**Uncharacterized protein LOC571260 isoform X1 (zgc:162816), Danio rerio**

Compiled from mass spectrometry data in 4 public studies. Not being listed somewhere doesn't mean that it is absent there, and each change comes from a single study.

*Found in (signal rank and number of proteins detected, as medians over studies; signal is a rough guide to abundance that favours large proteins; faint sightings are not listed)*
- liver | no. 1200 of 5200 (1 study)
- embryo | no. 2600 of 7700 (1 study)
- atrium | no. 2400 of 5300 (1 study)
- larval trunk | no. 2700 of 5700 (1 study)